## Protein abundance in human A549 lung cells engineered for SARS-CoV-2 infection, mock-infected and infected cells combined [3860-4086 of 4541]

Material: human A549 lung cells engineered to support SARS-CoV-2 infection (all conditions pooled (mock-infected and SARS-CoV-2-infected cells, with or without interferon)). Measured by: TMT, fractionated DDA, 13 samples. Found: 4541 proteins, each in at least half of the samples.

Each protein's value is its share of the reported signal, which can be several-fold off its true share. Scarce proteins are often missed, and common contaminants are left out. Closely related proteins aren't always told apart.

3860. PPP1R12C (Protein phosphatase 1 regulatory subunit 12C) | 12 ppm
3861. SMC5 (Structural maintenance of chromosomes protein 5) | 12 ppm
3862. ANKMY2 (Ankyrin repeat and MYND domain-containing protein 2) | 12 ppm
3863. KIFC1 (Kinesin-like protein KIFC1) | 12 ppm
3864. VPS51 (Vacuolar protein sorting-associated protein 51 homolog) | 12 ppm
3865. HELZ (Probable helicase with zinc finger domain) | 12 ppm
3866. UBE3C (Ubiquitin-protein ligase E3C) | 12 ppm
3867. IGFBP4 (Insulin-like growth factor-binding protein 4) | 12 ppm
3868. PCCA (Propionyl-CoA carboxylase alpha chain, mitochondrial) | 12 ppm
3869. ACAP2 (Arf-GAP with coiled-coil, ANK repeat and PH domain-containing protein 2) | 12 ppm
3870. MRPL14 (Large ribosomal subunit protein uL14m) | 12 ppm
3871. ZC3H7B (Zinc finger CCCH domain-containing protein 7B) | 12 ppm
3872. TSR3 (18S rRNA aminocarboxypropyltransferase) | 12 ppm
3873. TRMT2A (tRNA (uracil-5-)-methyltransferase homolog A) | 12 ppm
3874. CARS2 (Probable cysteine--tRNA ligase, mitochondrial) | 12 ppm
3875. MLST8 (Target of rapamycin complex subunit LST8) | 12 ppm
3876. AKR1D1 (Aldo-keto reductase family 1 member D1) | 12 ppm
3877. MCCC1 (Methylcrotonoyl-CoA carboxylase subunit alpha, mitochondrial) | 12 ppm
3878. NUBP1 (Cytosolic Fe-S cluster assembly factor NUBP1) | 12 ppm
3879. PARG (Poly(ADP-ribose) glycohydrolase) | 12 ppm
3880. TNFRSF10B (Tumor necrosis factor receptor superfamily member 10B) | 12 ppm
3881. NFX1 (Transcriptional repressor NF-X1) | 12 ppm
3882. RBIS (Ribosomal biogenesis factor) | 12 ppm
3883. FRG1 (Protein FRG1) | 12 ppm
3884. ERI1 (3'-5' exoribonuclease 1) | 12 ppm
3885. POLR2F (DNA-directed RNA polymerases I, II, and III subunit RPABC2) | 12 ppm
3886. TSR2 (Pre-rRNA-processing protein TSR2 homolog) | 12 ppm
3887. SUZ12 (Polycomb protein SUZ12) | 12 ppm
3888. GOLGA1 (Golgin subfamily A member 1) | 12 ppm
3889. C19orf25 (UPF0449 protein C19orf25) | 12 ppm
3890. MICAL2 ([F-actin]-monooxygenase MICAL2) | 12 ppm
3891. TAF4 (Transcription initiation factor TFIID subunit 4) | 12 ppm
3892. CAPN7 (Calpain-7) | 12 ppm
3893. INTS5 (Integrator complex subunit 5) | 12 ppm
3894. MMGT1 (ER membrane protein complex subunit 5) | 12 ppm
3895. SRFBP1 (Serum response factor-binding protein 1) | 12 ppm
3896. MVK (Mevalonate kinase) | 12 ppm
3897. NUDT16 (U8 snoRNA-decapping enzyme) | 12 ppm
3898. MSH3 (DNA mismatch repair protein Msh3) | 12 ppm
3899. SAP30L (Histone deacetylase complex subunit SAP30L) | 12 ppm
3900. MYLK (Myosin light chain kinase, smooth muscle) | 12 ppm
3901. NES (Nestin) | 12 ppm
3902. ABCC11 (ATP-binding cassette sub-family C member 11) | 12 ppm
3903. MEAK7 (MTOR-associated protein MEAK7) | 12 ppm
3904. CNOT2 (CCR4-NOT transcription complex subunit 2) | 12 ppm
3905. FAM91A1 (Protein FAM91A1) | 12 ppm
3906. NRCAM (Neuronal cell adhesion molecule) | 11 ppm
3907. RAB32 (Ras-related protein Rab-32) | 11 ppm
3908. WFS1 (Wolframin) | 11 ppm
3909. EEFSEC (Selenocysteine-specific elongation factor) | 11 ppm
3910. MIDEAS (Mitotic deacetylase associated SANT domain protein) | 11 ppm
3911. SEC14L2 (SEC14-like protein 2) | 11 ppm
3912. GTF2A2 (Transcription initiation factor IIA subunit 2) | 11 ppm
3913. RBCK1 (RanBP-type and C3HC4-type zinc finger-containing protein 1) | 11 ppm
3914. SMARCD2 (SWI/SNF-related matrix-associated actin-dependent regulator of chromatin subfamily D member 2) | 11 ppm
3915. STARD10 (START domain-containing protein 10) | 11 ppm
3916. RPP25 (Ribonuclease P protein subunit p25) | 11 ppm
3917. ISY1 (Pre-mRNA-splicing factor ISY1 homolog) | 11 ppm
3918. APTX (Aprataxin) | 11 ppm
3919. RPS6KB1 (Ribosomal protein S6 kinase beta-1) | 11 ppm
3920. INTS3 (Integrator complex subunit 3) | 11 ppm
3921. IQSEC2 (IQ motif and SEC7 domain-containing protein 2) | 11 ppm
3922. LDAH (Lipid droplet-associated hydrolase) | 11 ppm
3923. VMA22 (Vacuolar ATPase assembly protein VMA22) | 11 ppm
3924. GTF2A1 (Transcription initiation factor IIA subunit 1) | 11 ppm
3925. RECQL5 (ATP-dependent DNA helicase Q5) | 11 ppm
3926. VTI1A (Vesicle transport through interaction with t-SNAREs homolog 1A) | 11 ppm
3927. P3H3 (Prolyl 3-hydroxylase 3) | 11 ppm
3928. TUBGCP3 (Gamma-tubulin complex component 3) | 11 ppm
3929. TUFT1 (Tuftelin) | 11 ppm
3930. PEX11B (Peroxisomal membrane protein 11B) | 11 ppm
3931. UBE3A (Ubiquitin-protein ligase E3A) | 11 ppm
3932. DYRK1A (Dual specificity tyrosine-phosphorylation-regulated kinase 1A) | 11 ppm
3933. STRIP1/STRIP2 (Striatin-interacting protein 1) | 11 ppm
3934. PDE6D (Retinal rod rhodopsin-sensitive cGMP 3',5'-cyclic phosphodiesterase subunit delta) | 11 ppm
3935. GTPBP10 (GTP-binding protein 10) | 11 ppm
3936. UBXN6 (UBX domain-containing protein 6) | 11 ppm
3937. RIGI (Antiviral innate immune response receptor RIG-I) | 11 ppm
3938. UBE2E2 (Ubiquitin-conjugating enzyme E2 E2) | 11 ppm
3939. ITPRIP (Inositol 1,4,5-trisphosphate receptor-interacting protein) | 11 ppm
3940. VPS33A (Vacuolar protein sorting-associated protein 33A) | 11 ppm
3941. GNB1L (Guanine nucleotide-binding protein subunit beta-like protein 1) | 11 ppm
3942. CHMP3 (Charged multivesicular body protein 3) | 11 ppm
3943. BRD7 (Bromodomain-containing protein 7) | 11 ppm
3944. BAG4 (BAG family molecular chaperone regulator 4) | 11 ppm
3945. TARBP1 (tRNA (guanosine(18)-2'-O)-methyltransferase TARBP1) | 11 ppm
3946. SUMO3 (Small ubiquitin-related modifier 3) | 11 ppm
3947. CKAP2 (Cytoskeleton-associated protein 2) | 11 ppm
3948. NBAS (NBAS subunit of NRZ tethering complex) | 11 ppm
3949. GEMIN4 (Gem-associated protein 4) | 11 ppm
3950. CHCHD5 (Coiled-coil-helix-coiled-coil-helix domain-containing protein 5) | 11 ppm
3951. IFRD2 (Interferon-related developmental regulator 2) | 11 ppm
3952. EPHB2 (Ephrin type-B receptor 2) | 11 ppm
3953. LAGE3 (EKC/KEOPS complex subunit LAGE3) | 11 ppm
3954. ZFYVE16 (Zinc finger FYVE domain-containing protein 16) | 11 ppm
3955. ASCC2 (Activating signal cointegrator 1 complex subunit 2) | 11 ppm
3956. ELP2 (Elongator complex protein 2) | 11 ppm
3957. UQCC2 (Ubiquinol-cytochrome c reductase complex assembly factor 2) | 11 ppm
3958. MB (Myoglobin) | 11 ppm
3959. USP19 (Ubiquitin carboxyl-terminal hydrolase 19) | 11 ppm
3960. CLPTM1 (Putative lipid scramblase CLPTM1) | 11 ppm
3961. ARF5 (ADP-ribosylation factor 5) | 11 ppm
3962. RNGTT (mRNA-capping enzyme) | 11 ppm
3963. MRPS6 (Small ribosomal subunit protein bS6m) | 11 ppm
3964. DAP (Death-associated protein 1) | 11 ppm
3965. METTL2B/METTL2A (tRNA N(3)-cytidine methyltransferase METTL2B) | 11 ppm
3966. IGF2R (Cation-independent mannose-6-phosphate receptor) | 11 ppm
3967. CCNH (Cyclin-H) | 11 ppm
3968. CST3 (Cystatin-C) | 11 ppm
3969. TRIM24 (Transcription intermediary factor 1-alpha) | 11 ppm
3970. B3GAT3 (Galactosylgalactosylxylosylprotein 3-beta-glucuronosyltransferase 3) | 11 ppm
3971. GSTA3/GSTA2/GSTA1 (Glutathione S-transferase A3) | 11 ppm
3972. PSME4 (Proteasome activator complex subunit 4) | 11 ppm
3973. NME3 (Nucleoside diphosphate kinase 3) | 11 ppm
3974. HDAC7 (Histone deacetylase 7) | 11 ppm
3975. RASSF7 (Ras association domain-containing protein 7) | 11 ppm
3976. TRAPPC3 (Trafficking protein particle complex subunit 3) | 11 ppm
3977. PDF (Peptide deformylase, mitochondrial) | 11 ppm
3978. ZMYM4 (Zinc finger MYM-type protein 4) | 10 ppm
3979. GNPAT (Dihydroxyacetone phosphate acyltransferase) | 10 ppm
3980. WASHC4 (WASH complex subunit 4) | 10 ppm
3981. NDE1 (Nuclear distribution protein nudE homolog 1) | 10 ppm
3982. FYCO1 (FYVE and coiled-coil domain-containing protein 1) | 10 ppm
3983. INTS9 (Integrator complex subunit 9) | 10 ppm
3984. CHRAC1 (Chromatin accessibility complex protein 1) | 10 ppm
3985. GPX8 (Probable glutathione peroxidase 8) | 10 ppm
3986. PRRC2B (Protein PRRC2B) | 10 ppm
3987. QRSL1 (Glutamyl-tRNA(Gln) amidotransferase subunit A, mitochondrial) | 10 ppm
3988. ACADS (Short-chain specific acyl-CoA dehydrogenase, mitochondrial) | 10 ppm
3989. UBXN7 (UBX domain-containing protein 7) | 10 ppm
3990. TOR1A (Torsin-1A) | 10 ppm
3991. WASHC2A (WASH complex subunit 2A) | 10 ppm
3992. IRAK1 (Interleukin-1 receptor-associated kinase 1) | 10 ppm
3993. MBD1 (Methyl-CpG-binding domain protein 1) | 10 ppm
3994. UNK (RING finger protein unkempt homolog) | 10 ppm
3995. RAB34 (Ras-related protein Rab-34) | 10 ppm
3996. UPF2 (Regulator of nonsense transcripts 2) | 10 ppm
3997. ZNF143 (Zinc finger protein 143) | 10 ppm
3998. EPS8L3 (Epidermal growth factor receptor kinase substrate 8-like protein 3) | 10 ppm
3999. RASA1 (Ras GTPase-activating protein 1) | 10 ppm
4000. BOD1 (Biorientation of chromosomes in cell division protein 1) | 10 ppm
4001. C18orf21 (UPF0711 protein C18orf21) | 10 ppm
4002. ANKRD40 (Ankyrin repeat domain-containing protein 40) | 10 ppm
4003. VPS18 (Vacuolar protein sorting-associated protein 18 homolog) | 10 ppm
4004. MLLT1 (Protein ENL) | 10 ppm
4005. NCOA3 (Nuclear receptor coactivator 3) | 10 ppm
4006. IRF3 (Interferon regulatory factor 3) | 10 ppm
4007. LGMN (Legumain) | 10 ppm
4008. CDK9 (Cyclin-dependent kinase 9) | 10 ppm
4009. WDR73 (Integrator complex assembly factor WDR73) | 10 ppm
4010. FNTA (Protein farnesyltransferase/geranylgeranyltransferase type-1 subunit alpha) | 10 ppm
4011. LAMTOR4 (Ragulator complex protein LAMTOR4) | 10 ppm
4012. CLPTM1L (Lipid scramblase CLPTM1L) | 10 ppm
4013. GALK2 (N-acetylgalactosamine kinase) | 10 ppm
4014. DNAJC12 (DnaJ homolog subfamily C member 12) | 10 ppm
4015. RBM45 (RNA-binding protein 45) | 10 ppm
4016. HMGCL/HMGCLL1 (Hydroxymethylglutaryl-CoA lyase, mitochondrial) | 10 ppm
4017. VPS26B (Vacuolar protein sorting-associated protein 26B) | 10 ppm
4018. BCL9L (B-cell CLL/lymphoma 9-like protein) | 10 ppm
4019. GOLM2 (Protein GOLM2) | 10 ppm
4020. C2orf76 (UPF0538 protein C2orf76) | 10 ppm
4021. MID1IP1 (Mid1-interacting protein 1) | 10 ppm
4022. VIRMA (Protein virilizer homolog) | 10 ppm
4023. MPHOSPH8 (M-phase phosphoprotein 8) | 10 ppm
4024. TP53BP2 (Apoptosis-stimulating of p53 protein 2) | 10 ppm
4025. HLA-C (HLA class I histocompatibility antigen, C alpha chain) | 10 ppm
4026. ZC2HC1A (Zinc finger C2HC domain-containing protein 1A) | 10 ppm
4027. RMDN3 (Regulator of microtubule dynamics protein 3) | 10 ppm
4028. SPTY2D1 (Protein SPT2 homolog) | 10 ppm
4029. LSR (Lipolysis-stimulated lipoprotein receptor) | 10 ppm
4030. ELF3/EHF (ETS-related transcription factor Elf-3) | 10 ppm
4031. BRAP (BRCA1-associated protein) | 10 ppm
4032. TJP3 (Tight junction protein ZO-3) | 9.9 ppm
4033. KCTD5 (BTB/POZ domain-containing protein KCTD5) | 9.9 ppm
4034. BAD (Bcl2-associated agonist of cell death) | 9.9 ppm
4035. PITHD1 (PITH domain-containing protein 1) | 9.9 ppm
4036. SCLY (Selenocysteine lyase) | 9.9 ppm
4037. GYS1 (Glycogen [starch] synthase, muscle) | 9.9 ppm
4038. PHRF1 (PHD and RING finger domain-containing protein 1) | 9.8 ppm
4039. CIAO3 (Cytosolic iron-sulfur assembly component 3) | 9.8 ppm
4040. POP4 (Ribonuclease P protein subunit p29) | 9.8 ppm
4041. MON2 (Protein MON2 homolog) | 9.8 ppm
4042. ZNF280C (Zinc finger protein 280C) | 9.8 ppm
4043. TONSL (Tonsoku-like protein) | 9.8 ppm
4044. NUDT16L1 (Tudor-interacting repair regulator protein) | 9.8 ppm
4045. DNTTIP1 (Deoxynucleotidyltransferase terminal-interacting protein 1) | 9.8 ppm
4046. POLR3D (DNA-directed RNA polymerase III subunit RPC4) | 9.8 ppm
4047. UBAC2 (Ubiquitin-associated domain-containing protein 2) | 9.8 ppm
4048. SRGAP1 (SLIT-ROBO Rho GTPase-activating protein 1) | 9.8 ppm
4049. PDCD4 (Programmed cell death protein 4) | 9.7 ppm
4050. POLE (DNA polymerase epsilon catalytic subunit A) | 9.7 ppm
4051. TFE3 (Transcription factor E3) | 9.7 ppm
4052. BDH2 (Dehydrogenase/reductase SDR family member 6) | 9.7 ppm
4053. RTN4IP1 (NAD(P)H oxidoreductase RTN4IP1, mitochondrial) | 9.7 ppm
4054. CFAP36 (Cilia- and flagella-associated protein 36) | 9.7 ppm
4055. SNUPN (Snurportin-1) | 9.6 ppm
4056. LANCL2 (LanC-like protein 2) | 9.6 ppm
4057. ZNF24 (Zinc finger protein 24) | 9.6 ppm
4058. IRAK2 (Interleukin-1 receptor-associated kinase-like 2) | 9.6 ppm
4059. CCDC88A (Girdin) | 9.6 ppm
4060. AFTPH (Aftiphilin) | 9.6 ppm
4061. PTPN9 (Tyrosine-protein phosphatase non-receptor type 9) | 9.6 ppm
4062. HS2ST1 (Heparan sulfate 2-O-sulfotransferase 1) | 9.5 ppm
4063. BCL3 (B-cell lymphoma 3 protein) | 9.5 ppm
4064. ACBD6 (Acyl-CoA-binding domain-containing protein 6) | 9.5 ppm
4065. CLASRP (CLK4-associating serine/arginine rich protein) | 9.5 ppm
4066. TARBP2 (RISC-loading complex subunit TARBP2) | 9.5 ppm
4067. TRMT10A (tRNA methyltransferase 10 homolog A) | 9.5 ppm
4068. THAP11 (THAP domain-containing protein 11) | 9.5 ppm
4069. COMMD10 (COMM domain-containing protein 10) | 9.4 ppm
4070. RRP36 (Ribosomal RNA processing protein 36 homolog) | 9.4 ppm
4071. STAM2 (Signal transducing adapter molecule 2) | 9.4 ppm
4072. DPYD (Dihydropyrimidine dehydrogenase [NADP(+)]) | 9.4 ppm
4073. PTRH1 (Peptidyl-tRNA hydrolase) | 9.4 ppm
4074. PPP1R13L (RelA-associated inhibitor) | 9.3 ppm
4075. NCOR1 (Nuclear receptor corepressor 1) | 9.3 ppm
4076. CDC23 (Cell division cycle protein 23 homolog) | 9.3 ppm
4077. SSH3 (Protein phosphatase Slingshot homolog 3) | 9.3 ppm
4078. ZMYND8 (MYND-type zinc finger-containing chromatin reader ZMYND8) | 9.2 ppm
4079. PKD2 (Polycystin-2) | 9.2 ppm
4080. MRPS24 (Small ribosomal subunit protein uS3m) | 9.2 ppm
4081. TSSC4 (U5 small nuclear ribonucleoprotein TSSC4) | 9.2 ppm
4082. MFN2 (Mitofusin-2) | 9.2 ppm
4083. UBXN8 (UBX domain-containing protein 8) | 9.2 ppm
4084. ANKRD54 (Ankyrin repeat domain-containing protein 54) | 9.1 ppm
4085. RNF181 (E3 ubiquitin-protein ligase RNF181) | 9.1 ppm
4086. LYRM7 (Complex III assembly factor LYRM7) | 9 ppm